**LPE 18:1 (entries 1 to 193 of 387)**

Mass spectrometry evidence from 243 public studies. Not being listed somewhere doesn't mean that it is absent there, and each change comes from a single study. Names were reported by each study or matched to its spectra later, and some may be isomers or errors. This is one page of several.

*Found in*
  blood plasma (Homo sapiens): 39 studies
  liver (Mus musculus): 19 studies
  blood plasma (Mus musculus): 13 studies
  blood serum (Homo sapiens): 11 studies
  blood serum (Mus musculus): 11 studies
  feces (Homo sapiens): 5 studies
  cecal contents (Mus musculus): 5 studies
  heart (Mus musculus): 4 studies
  lung (Mus musculus): 4 studies
  cerebral cortex (Mus musculus): 4 studies
  blood plasma (Rattus norvegicus): 4 studies
  brain (Mus musculus): 3 studies
  feces (Mus musculus): 3 studies
  kidney (Mus musculus): 3 studies
  skeletal muscle (Mus musculus): 3 studies
  sciatic nerve (Mus musculus): 3 studies
  retina (Mus musculus): 3 studies
  feces (microbial community with Homo sapiens): 3 studies
  blood serum (Canis lupus familiaris): 2 studies
  head (Drosophila melanogaster): 2 studies
  breast cancer cell lines (Homo sapiens): 2 studies
  kidney cancer cell lines (Homo sapiens): 2 studies
  liver cancer cell lines (Homo sapiens): 2 studies
  prostate cancer cell lines (Homo sapiens): 2 studies
  stomach cancer cell lines (Homo sapiens): 2 studies
  thyroid cancer cells (Homo sapiens): 2 studies
  urinary tract cancer cells (Homo sapiens): 2 studies
  AML cell lines (Homo sapiens): 2 studies
  white adipose tissue (Homo sapiens): 2 studies
  Huh-7 Lok cells (Homo sapiens): 2 studies
  subcutaneous adipose tissue (Homo sapiens): 2 studies
  liver (Homo sapiens): 2 studies
  umbilical cord blood plasma (Homo sapiens): 2 studies
  blood (Homo sapiens): 2 studies
  A549 cells (Homo sapiens): 2 studies
  left ventricle (Homo sapiens): 2 studies
  HT-1080 cells (Homo sapiens): 2 studies
  Hep3B cells (Homo sapiens): 2 studies
  ear skin (Mus musculus): 2 studies
  embryonic stem cells (Mus musculus): 2 studies
  induced pluripotent stem cells (Mus musculus): 2 studies
  macrophages (Mus musculus): 2 studies
  cecum (Mus musculus): 2 studies
  small intestine contents (Mus musculus): 2 studies
  basal ganglia (Mus musculus): 2 studies
  cerebellum (Mus musculus): 2 studies
  hippocampus (Mus musculus): 2 studies
  hypothalamus (Mus musculus): 2 studies
  medulla (Mus musculus): 2 studies
  midbrain (Mus musculus): 2 studies
  olfactory bulb (Mus musculus): 2 studies
  pons (Mus musculus): 2 studies
  thalamus (Mus musculus): 2 studies
  lung airways (Mus musculus): 2 studies
  spinal cord (Mus musculus): 2 studies
  CD8+ T cells (Mus musculus): 2 studies
  cerebrum (Mus musculus): 2 studies
  right ventricle (Ovis aries): 2 studies
  hippocampus (Rattus norvegicus): 2 studies
  hypothalamus (Rattus norvegicus): 2 studies
  colon (Rattus norvegicus): 2 studies
  right ventricle (Rattus norvegicus): 2 studies
  cultured cells (Trypanosoma brucei brucei): 2 studies
  eggs (Aedes albopictus): 1 study
  whole animal (Aphaenogaster picea): 1 study
  root (Arabidopsis thaliana): 1 study
  blood plasma (Canis lupus familiaris): 1 study
  MDCK cells (Canis lupus familiaris): 1 study
  17CM98 cells (Canis lupus familiaris): 1 study
  Abram cells (Canis lupus familiaris): 1 study
  Angus cells (Canis lupus familiaris): 1 study
  Bliley cells (Canis lupus familiaris): 1 study
  C2 cells (Canis lupus familiaris): 1 study
  CML10C2 cells (Canis lupus familiaris): 1 study
  CML6M cells (Canis lupus familiaris): 1 study
  CMT12 cells (Canis lupus familiaris): 1 study
  CMT27 cells (Canis lupus familiaris): 1 study
  CTAC cells (Canis lupus familiaris): 1 study
  Cindy-HSA cells (Canis lupus familiaris): 1 study
  D17 cells (Canis lupus familiaris): 1 study
  DH82 cells (Canis lupus familiaris): 1 study
  Den-HSA cells (Canis lupus familiaris): 1 study
  Gracie cells (Canis lupus familiaris): 1 study
  HMPOS cells (Canis lupus familiaris): 1 study
  Jones cells (Canis lupus familiaris): 1 study
  Kinsey cells (Canis lupus familiaris): 1 study
  McKinley cells (Canis lupus familiaris): 1 study
  Moresco cells (Canis lupus familiaris): 1 study
  Nike cells (Canis lupus familiaris): 1 study
  OS24 cells (Canis lupus familiaris): 1 study
  OSA8 cells (Canis lupus familiaris): 1 study
  PARKS cells (Canis lupus familiaris): 1 study
  SB cells (Canis lupus familiaris): 1 study
  STSA-1 cells (Canis lupus familiaris): 1 study
  Tyler1 cells (Canis lupus familiaris): 1 study
  Tyler2 cells (Canis lupus familiaris): 1 study
  Yamane cells (Canis lupus familiaris): 1 study
  mother bulb (Corydalis yanhusuo): 1 study
  son bulb (Corydalis yanhusuo): 1 study
  cultured cells (Cryptococcus neoformans): 1 study
  root (Cynodon transvaalensis with Belonolaimus longicaudatus): 1 study
  skeletal muscle (Danio rerio): 1 study
  larva (Danio rerio): 1 study
  whole body (Haemonchus contortus): 1 study
  autonomic ganglia cancer cell lines (Homo sapiens): 1 study
  biliary tract cancer cell lines (Homo sapiens): 1 study
  bone cancer cell lines (Homo sapiens): 1 study
  central nervous system cancer cell lines (Homo sapiens): 1 study
  endometrium cancer cell lines (Homo sapiens): 1 study
  haematopoietic and lymphoid cancer cell lines (Homo sapiens): 1 study
  large intestine cancer cell lines (Homo sapiens): 1 study
  lung cancer cell lines (Homo sapiens): 1 study
  esophagus cancer cell lines (Homo sapiens): 1 study
  ovary cancer cell lines (Homo sapiens): 1 study
  pancreas cancer cell lines (Homo sapiens): 1 study
  pleura cancer cell lines (Homo sapiens): 1 study
  salivary gland cancer cell lines (Homo sapiens): 1 study
  skin cancer cell lines (Homo sapiens): 1 study
  soft tissue cancer cell lines (Homo sapiens): 1 study
  upper aerodigestive tract cancer cell lines (Homo sapiens): 1 study
  HEK293 cells (Homo sapiens): 1 study
  scalp (Homo sapiens): 1 study
  HL-60 cells (Homo sapiens): 1 study
  dried blood spots (Homo sapiens): 1 study
  Huh7 cells (Homo sapiens): 1 study
  GSC 8-11 cells (Homo sapiens): 1 study
  pancreatic cyst fluid (Homo sapiens): 1 study
  skeletal muscle (Homo sapiens): 1 study
  muscle (Homo sapiens): 1 study
  breast milk (Homo sapiens): 1 study
  B-cell ALL cell lines (Homo sapiens): 1 study
  B-cell lymphoma cell lines (Homo sapiens): 1 study
  CML cell lines (Homo sapiens): 1 study
  Ewing sarcoma cell lines (Homo sapiens): 1 study
  T-cell ALL cell lines (Homo sapiens): 1 study
  T-cell lymphoma cell lines (Homo sapiens): 1 study
  bile duct cancer cell lines (Homo sapiens): 1 study
  chondrosarcoma cell lines (Homo sapiens): 1 study
  colorectal cancer cell lines (Homo sapiens): 1 study
  endometrial cancer cell lines (Homo sapiens): 1 study
  esophageal cancer cell lines (Homo sapiens): 1 study
  giant cell tumor cells (Homo sapiens): 1 study
  glioma cells (Homo sapiens): 1 study
  other leukemia cell lines (Homo sapiens): 1 study
  NSCLC cell lines (Homo sapiens): 1 study
  small cell lung cancer cells (Homo sapiens): 1 study
  Burkitt lymphoma cell lines (Homo sapiens): 1 study
  diffuse large B-cell lymphoma cell lines (Homo sapiens): 1 study
  Hodgkin lymphoma cell lines (Homo sapiens): 1 study
  medulloblastoma cell lines (Homo sapiens): 1 study
  melanoma cell lines (Homo sapiens): 1 study
  mesothelioma cell lines (Homo sapiens): 1 study
  multiple myeloma cells (Homo sapiens): 1 study
  neuroblastoma cell lines (Homo sapiens): 1 study
  osteosarcoma cell lines (Homo sapiens): 1 study
  ovarian cancer cell lines (Homo sapiens): 1 study
  pancreatic cancer cell lines (Homo sapiens): 1 study
  soft tissue sarcoma cells (Homo sapiens): 1 study
  upper aerodigestive cancer cells (Homo sapiens): 1 study
  tongue (Homo sapiens): 1 study
  visceral adipose tissue (Homo sapiens): 1 study
  jejunum lumen (Homo sapiens): 1 study
  esophagus (Homo sapiens): 1 study
  prostate (Homo sapiens): 1 study
  22Rv1 cells (Homo sapiens): 1 study
  BE(1)N cells (Homo sapiens): 1 study
  BE(2) cells (Homo sapiens): 1 study
  CHLA-122 cells (Homo sapiens): 1 study
  CHLA-136 cells (Homo sapiens): 1 study
  CHLA-15 cells (Homo sapiens): 1 study
  CHLA-20 cells (Homo sapiens): 1 study
  COG-N-144 cells (Homo sapiens): 1 study
  COG-N-145 cells (Homo sapiens): 1 study
  hepatocytes (Homo sapiens): 1 study
  HCT116 cells (Homo sapiens): 1 study
  cord blood plasma (Homo sapiens): 1 study
  HOG cells (Homo sapiens): 1 study
  bone (Homo sapiens): 1 study
  brain organoids (Homo sapiens): 1 study
  saliva (Homo sapiens): 1 study
  adipose stem cells (Homo sapiens): 1 study
  intestinal lumen (Homo sapiens): 1 study
  stool (Homo sapiens): 1 study
  HEK293T cells (Homo sapiens): 1 study
  thyroid (Homo sapiens): 1 study
  fallopian tube epithelial cells (Homo sapiens): 1 study
  ovarian cancer cells (Homo sapiens): 1 study
  A375 cells (Homo sapiens): 1 study
  A549 cells (Homo sapiens with Rickettsia parkeri): 1 study
  hippocampus (Homo sapiens): 1 study
  red blood cells (Homo sapiens): 1 study
  MDA-MB-231 cells (Homo sapiens): 1 study
  aortic valve (Homo sapiens): 1 study